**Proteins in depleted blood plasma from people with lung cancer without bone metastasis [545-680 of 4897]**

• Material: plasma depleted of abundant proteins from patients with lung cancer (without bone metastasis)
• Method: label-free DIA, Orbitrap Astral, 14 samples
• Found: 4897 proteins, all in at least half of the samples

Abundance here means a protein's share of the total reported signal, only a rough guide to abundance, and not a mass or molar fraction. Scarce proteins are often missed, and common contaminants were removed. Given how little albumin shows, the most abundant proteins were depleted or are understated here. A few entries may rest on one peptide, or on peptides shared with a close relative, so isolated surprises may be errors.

{"rank": 545, "gene": "SSR1", "description": "Translocon-associated protein subunit alpha", "amount (%)": 0.024}
{"rank": 546, "gene": "TAOK1", "description": "Serine/threonine-protein kinase TAO1", "amount (%)": 0.024}
{"rank": 547, "gene": "CTSA", "description": "Lysosomal protective protein", "amount (%)": 0.024}
{"rank": 548, "gene": "RALB", "description": "Ras-related protein Ral-B", "amount (%)": 0.024}
{"rank": 549, "gene": "SLC44A1", "description": "Choline transporter-like protein 1", "amount (%)": 0.024}
{"rank": 550, "gene": "STX11", "description": "Syntaxin-11", "amount (%)": 0.024}
{"rank": 551, "gene": "PSMA1", "description": "Proteasome subunit alpha type-1", "amount (%)": 0.024}
{"rank": 552, "gene": "COPB1", "description": "Coatomer subunit beta", "amount (%)": 0.024}
{"rank": 553, "gene": "GLUD1", "description": "Glutamate dehydrogenase 1, mitochondrial", "amount (%)": 0.024}
{"rank": 554, "gene": "EEF1D", "description": "Elongation factor 1-delta", "amount (%)": 0.024}
{"rank": 555, "gene": "UQCRC1", "description": "Cytochrome b-c1 complex subunit 1, mitochondrial", "amount (%)": 0.024}
{"rank": 556, "gene": "TMED10", "description": "Transmembrane emp24 domain-containing protein 10", "amount (%)": 0.024}
{"rank": 557, "gene": "PLP2", "description": "Proteolipid protein 2", "amount (%)": 0.023}
{"rank": 558, "gene": "SDHB", "description": "Succinate dehydrogenase [ubiquinone] iron-sulfur subunit, mitochondrial", "amount (%)": 0.023}
{"rank": 559, "gene": "TYMP", "description": "Thymidine phosphorylase", "amount (%)": 0.023}
{"rank": 560, "gene": "PTTG1IP", "description": "Pituitary tumor-transforming gene 1 protein-interacting protein", "amount (%)": 0.023}
{"rank": 561, "gene": "TMOD3", "description": "Tropomodulin-3", "amount (%)": 0.023}
{"rank": 562, "gene": "PNP", "description": "Purine nucleoside phosphorylase", "amount (%)": 0.023}
{"rank": 563, "gene": "ZMPSTE24", "description": "CAAX prenyl protease 1 homolog", "amount (%)": 0.023}
{"rank": 564, "gene": "CLEC1B", "description": "C-type lectin domain family 1 member B", "amount (%)": 0.023}
{"rank": 565, "gene": "IGHV1-18", "description": "Immunoglobulin heavy variable 1-18", "amount (%)": 0.023}
{"rank": 566, "gene": "IGFBP2", "description": "Insulin-like growth factor-binding protein 2", "amount (%)": 0.023}
{"rank": 567, "gene": "HAS1", "description": "Hyaluronan synthase 1", "amount (%)": 0.023}
{"rank": 568, "gene": "SCAMP2", "description": "Secretory carrier-associated membrane protein 2", "amount (%)": 0.023}
{"rank": 569, "gene": "NCKAP1L", "description": "Nck-associated protein 1-like", "amount (%)": 0.023}
{"rank": 570, "gene": "CCT5", "description": "T-complex protein 1 subunit epsilon", "amount (%)": 0.023}
{"rank": 571, "gene": "SLMAP", "description": "Sarcolemmal membrane-associated protein", "amount (%)": 0.023}
{"rank": 572, "gene": "ATP5F1D", "description": "ATP synthase F(1) complex subunit delta, mitochondrial", "amount (%)": 0.023}
{"rank": 573, "gene": "DBN1", "description": "Drebrin", "amount (%)": 0.023}
{"rank": 574, "gene": "PCSK6", "description": "Proprotein convertase subtilisin/kexin type 6", "amount (%)": 0.023}
{"rank": 575, "gene": "APP", "description": "Amyloid-beta precursor protein", "amount (%)": 0.022}
{"rank": 576, "gene": "HSD17B12", "description": "Very-long-chain 3-oxoacyl-CoA reductase", "amount (%)": 0.022}
{"rank": 577, "gene": "ANXA5", "description": "Annexin A5", "amount (%)": 0.022}
{"rank": 578, "gene": "EBP", "description": "3-beta-hydroxysteroid-Delta(8),Delta(7)-isomerase", "amount (%)": 0.022}
{"rank": 579, "gene": "ATP5PF", "description": "ATP synthase peripheral stalk subunit F6, mitochondrial", "amount (%)": 0.022}
{"rank": 580, "gene": "PTGES3", "description": "Prostaglandin E synthase 3", "amount (%)": 0.022}
{"rank": 581, "gene": "PDIA6", "description": "Protein disulfide-isomerase A6", "amount (%)": 0.022}
{"rank": 582, "gene": "AMPD2", "description": "AMP deaminase 2", "amount (%)": 0.022}
{"rank": 583, "gene": "CLTA", "description": "Clathrin light chain A", "amount (%)": 0.022}
{"rank": 584, "gene": "BTK", "description": "Tyrosine-protein kinase BTK", "amount (%)": 0.022}
{"rank": 585, "gene": "TSPO", "description": "Translocator protein", "amount (%)": 0.022}
{"rank": 586, "gene": "ANO6", "description": "Anoctamin-6", "amount (%)": 0.022}
{"rank": 587, "gene": "ATP6V1A", "description": "V-type proton ATPase catalytic subunit A", "amount (%)": 0.022}
{"rank": 588, "gene": "SLC25A11", "description": "Mitochondrial 2-oxoglutarate/malate carrier protein", "amount (%)": 0.022}
{"rank": 589, "gene": "ITPKB", "description": "Inositol-trisphosphate 3-kinase B", "amount (%)": 0.022}
{"rank": 590, "gene": "GOT2", "description": "Aspartate aminotransferase, mitochondrial", "amount (%)": 0.022}
{"rank": 591, "gene": "CRKL", "description": "Crk-like protein", "amount (%)": 0.022}
{"rank": 592, "gene": "P0DOX3", "description": "Immunoglobulin delta heavy chain", "amount (%)": 0.022}
{"rank": 593, "gene": "UQCRB", "description": "Cytochrome b-c1 complex subunit 7", "amount (%)": 0.022}
{"rank": 594, "gene": "AGT", "description": "Angiotensinogen", "amount (%)": 0.022}
{"rank": 595, "gene": "PPP1CB", "description": "Serine/threonine-protein phosphatase PP1-beta catalytic subunit", "amount (%)": 0.022}
{"rank": 596, "gene": "HSPB1", "description": "Heat shock protein beta-1", "amount (%)": 0.022}
{"rank": 597, "gene": "TMED7", "description": "Transmembrane emp24 domain-containing protein 7", "amount (%)": 0.022}
{"rank": 598, "gene": "CYCS", "description": "Cytochrome c", "amount (%)": 0.022}
{"rank": 599, "gene": "PPP1CA", "description": "Serine/threonine-protein phosphatase PP1-alpha catalytic subunit", "amount (%)": 0.022}
{"rank": 600, "gene": "ECH1", "description": "Delta(3,5)-Delta(2,4)-dienoyl-CoA isomerase, mitochondrial", "amount (%)": 0.022}
{"rank": 601, "gene": "MAPK14", "description": "Mitogen-activated protein kinase 14", "amount (%)": 0.022}
{"rank": 602, "gene": "SPCS2", "description": "Signal peptidase complex subunit 2", "amount (%)": 0.022}
{"rank": 603, "gene": "DPYSL2", "description": "Dihydropyrimidinase-related protein 2", "amount (%)": 0.021}
{"rank": 604, "gene": "CCT3", "description": "T-complex protein 1 subunit gamma", "amount (%)": 0.021}
{"rank": 605, "gene": "UQCRC2", "description": "Cytochrome b-c1 complex subunit 2, mitochondrial", "amount (%)": 0.021}
{"rank": 606, "gene": "RTN2", "description": "Reticulon-2", "amount (%)": 0.021}
{"rank": 607, "gene": "ACO2", "description": "Aconitate hydratase, mitochondrial", "amount (%)": 0.021}
{"rank": 608, "gene": "HGFAC", "description": "Hepatocyte growth factor activator serine protease", "amount (%)": 0.021}
{"rank": 609, "gene": "ETFA", "description": "Electron transfer flavoprotein subunit alpha, mitochondrial", "amount (%)": 0.021}
{"rank": 610, "gene": "ACTR1A", "description": "Alpha-centractin", "amount (%)": 0.021}
{"rank": 611, "gene": "P0DOX2", "description": "Immunoglobulin alpha-2 heavy chain", "amount (%)": 0.021}
{"rank": 612, "gene": "DSTN", "description": "Destrin", "amount (%)": 0.021}
{"rank": 613, "gene": "CCT2", "description": "T-complex protein 1 subunit beta", "amount (%)": 0.021}
{"rank": 614, "gene": "TMEM30A", "description": "Cell cycle control protein 50A", "amount (%)": 0.021}
{"rank": 615, "gene": "LMAN1", "description": "Protein ERGIC-53", "amount (%)": 0.021}
{"rank": 616, "gene": "IGKV3D-15", "description": "Immunoglobulin kappa variable 3D-15", "amount (%)": 0.021}
{"rank": 617, "gene": "TSPAN9", "description": "Tetraspanin-9", "amount (%)": 0.021}
{"rank": 618, "gene": "SFXN3", "description": "Sideroflexin-3", "amount (%)": 0.021}
{"rank": 619, "gene": "ATP5ME", "description": "ATP synthase F(0) complex subunit e, mitochondrial", "amount (%)": 0.021}
{"rank": 620, "gene": "IGHV2-70D", "description": "Immunoglobulin heavy variable 2-70D", "amount (%)": 0.021}
{"rank": 621, "gene": "HPRT1", "description": "Hypoxanthine-guanine phosphoribosyltransferase", "amount (%)": 0.021}
{"rank": 622, "gene": "ATP5F1E/ATP5F1EP2", "description": "ATP synthase F(1) complex subunit epsilon, mitochondrial", "amount (%)": 0.02}
{"rank": 623, "gene": "THBS4", "description": "Thrombospondin-4", "amount (%)": 0.02}
{"rank": 624, "gene": "GSTK1", "description": "Glutathione S-transferase kappa 1", "amount (%)": 0.02}
{"rank": 625, "gene": "SLC16A3", "description": "Monocarboxylate transporter 4", "amount (%)": 0.02}
{"rank": 626, "gene": "CETP", "description": "Cholesteryl ester transfer protein", "amount (%)": 0.02}
{"rank": 627, "gene": "PPME1", "description": "Protein phosphatase methylesterase 1", "amount (%)": 0.02}
{"rank": 628, "gene": "WDR44", "description": "WD repeat-containing protein 44", "amount (%)": 0.02}
{"rank": 629, "gene": "CCN2", "description": "CCN family member 2", "amount (%)": 0.02}
{"rank": 630, "gene": "C2", "description": "Complement C2", "amount (%)": 0.02}
{"rank": 631, "gene": "FLOT2", "description": "Flotillin-2", "amount (%)": 0.02}
{"rank": 632, "gene": "FANCM", "description": "Fanconi anemia group M protein", "amount (%)": 0.02}
{"rank": 633, "gene": "CDS2", "description": "Phosphatidate cytidylyltransferase 2", "amount (%)": 0.02}
{"rank": 634, "gene": "KLK11", "description": "Kallikrein-11", "amount (%)": 0.02}
{"rank": 635, "gene": "MPO", "description": "Myeloperoxidase", "amount (%)": 0.02}
{"rank": 636, "gene": "APOF", "description": "Apolipoprotein F", "amount (%)": 0.02}
{"rank": 637, "gene": "COPA", "description": "Coatomer subunit alpha", "amount (%)": 0.02}
{"rank": 638, "gene": "PDHA1", "description": "Pyruvate dehydrogenase E1 component subunit alpha, somatic form, mitochondrial", "amount (%)": 0.02}
{"rank": 639, "gene": "C8A", "description": "Complement component C8 alpha chain", "amount (%)": 0.02}
{"rank": 640, "gene": "LRBA", "description": "Lipopolysaccharide-responsive and beige-like anchor protein", "amount (%)": 0.02}
{"rank": 641, "gene": "ABI1", "description": "Abl interactor 1", "amount (%)": 0.02}
{"rank": 642, "gene": "IGF2", "description": "Insulin-like growth factor 2", "amount (%)": 0.02}
{"rank": 643, "gene": "LGALSL", "description": "Galectin-related protein", "amount (%)": 0.02}
{"rank": 644, "gene": "F10", "description": "Coagulation factor X", "amount (%)": 0.019}
{"rank": 645, "gene": "COPB2", "description": "Coatomer subunit beta'", "amount (%)": 0.019}
{"rank": 646, "gene": "IGLV3-9", "description": "Immunoglobulin lambda variable 3-9", "amount (%)": 0.019}
{"rank": 647, "gene": "TPP1", "description": "Tripeptidyl-peptidase 1", "amount (%)": 0.019}
{"rank": 648, "gene": "TMEM40", "description": "Transmembrane protein 40", "amount (%)": 0.019}
{"rank": 649, "gene": "NDUFB10", "description": "NADH dehydrogenase [ubiquinone] 1 beta subcomplex subunit 10", "amount (%)": 0.019}
{"rank": 650, "gene": "CLINT1", "description": "Clathrin interactor 1", "amount (%)": 0.019}
{"rank": 651, "gene": "CASS4", "description": "Cas scaffolding protein family member 4", "amount (%)": 0.019}
{"rank": 652, "gene": "GNAZ", "description": "Guanine nucleotide-binding protein G(z) subunit alpha", "amount (%)": 0.019}
{"rank": 653, "gene": "CTTN", "description": "Src substrate cortactin", "amount (%)": 0.019}
{"rank": 654, "gene": "PACSIN2", "description": "Protein kinase C and casein kinase substrate in neurons protein 2", "amount (%)": 0.019}
{"rank": 655, "gene": "RAB37", "description": "Ras-related protein Rab-37", "amount (%)": 0.019}
{"rank": 656, "gene": "RNASE4", "description": "Ribonuclease 4", "amount (%)": 0.019}
{"rank": 657, "gene": "PARK7", "description": "Parkinson disease protein 7", "amount (%)": 0.019}
{"rank": 658, "gene": "CCS", "description": "Copper chaperone for superoxide dismutase", "amount (%)": 0.019}
{"rank": 659, "gene": "TMED4", "description": "Transmembrane emp24 domain-containing protein 4", "amount (%)": 0.019}
{"rank": 660, "gene": "PDE5A", "description": "cGMP-specific 3',5'-cyclic phosphodiesterase", "amount (%)": 0.019}
{"rank": 661, "gene": "SEPTIN7", "description": "Septin-7", "amount (%)": 0.019}
{"rank": 662, "gene": "LUM", "description": "Lumican", "amount (%)": 0.019}
{"rank": 663, "gene": "PLEKHH1", "description": "Pleckstrin homology domain-containing family H member 1", "amount (%)": 0.019}
{"rank": 664, "gene": "ANGPTL3", "description": "Angiopoietin-related protein 3", "amount (%)": 0.019}
{"rank": 665, "gene": "CISD2", "description": "CDGSH iron-sulfur domain-containing protein 2", "amount (%)": 0.019}
{"rank": 666, "gene": "UQCR10", "description": "Cytochrome b-c1 complex subunit 9", "amount (%)": 0.019}
{"rank": 667, "gene": "ACADM", "description": "Medium-chain specific acyl-CoA dehydrogenase, mitochondrial", "amount (%)": 0.019}
{"rank": 668, "gene": "CASP3", "description": "Caspase-3", "amount (%)": 0.019}
{"rank": 669, "gene": "ATP1A1", "description": "Sodium/potassium-transporting ATPase subunit alpha-1", "amount (%)": 0.019}
{"rank": 670, "gene": "BSG", "description": "Basigin", "amount (%)": 0.019}
{"rank": 671, "gene": "TRAM1", "description": "Translocating chain-associated membrane protein 1", "amount (%)": 0.019}
{"rank": 672, "gene": "CPN2", "description": "Carboxypeptidase N subunit 2", "amount (%)": 0.019}
{"rank": 673, "gene": "PRKACB", "description": "cAMP-dependent protein kinase catalytic subunit beta", "amount (%)": 0.018}
{"rank": 674, "gene": "DENND3", "description": "DENN domain-containing protein 3", "amount (%)": 0.018}
{"rank": 675, "gene": "CCT4", "description": "T-complex protein 1 subunit delta", "amount (%)": 0.018}
{"rank": 676, "gene": "MORC1", "description": "MORC family CW-type zinc finger protein 1", "amount (%)": 0.018}
{"rank": 677, "gene": "TMEM33", "description": "Transmembrane protein 33", "amount (%)": 0.018}
{"rank": 678, "gene": "MASP1", "description": "Mannan-binding lectin serine protease 1", "amount (%)": 0.018}
{"rank": 679, "gene": "RAB21", "description": "Ras-related protein Rab-21", "amount (%)": 0.018}
{"rank": 680, "gene": "PMPCA", "description": "Mitochondrial-processing peptidase subunit alpha", "amount (%)": 0.018}